Title: Tpst2, Protein-tyrosine sulfotransferase 2 in Rattus norvegicus

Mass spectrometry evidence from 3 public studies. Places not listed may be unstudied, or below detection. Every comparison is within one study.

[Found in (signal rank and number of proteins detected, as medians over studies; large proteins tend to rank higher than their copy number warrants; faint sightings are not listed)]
* INS-1E cells [#2400 of 10000 (1 study)]
* bone marrow mesenchymal stromal cells [#2900 of 7300 (1 study)]

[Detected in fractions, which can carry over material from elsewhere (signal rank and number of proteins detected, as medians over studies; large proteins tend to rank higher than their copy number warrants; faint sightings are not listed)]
* INS-1E cells, membranes [#1200 of 9300 (1 study)]

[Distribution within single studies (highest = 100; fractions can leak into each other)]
* fractions of INS-1E cells: membranes 100, whole 45, nucleus 28

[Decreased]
* membrane-enriched fraction of rat L6 myoblast cell line differentiated into myotubes | 3 days of differentiation vs undifferentiated myoblasts | 1.7x (n=3)
* membrane-enriched fraction of rat L6 myoblast cell line differentiated into myotubes | 7-day myotubes vs undifferentiated myoblasts | 2.3x (n=3)

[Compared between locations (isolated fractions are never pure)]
* Rattus norvegicus INS-1E cells | membrane fraction vs total lysate | 1.8x higher (n=3)
* Rattus norvegicus INS-1E cells | nucleus vs total lysate | 1.6x lower (n=3)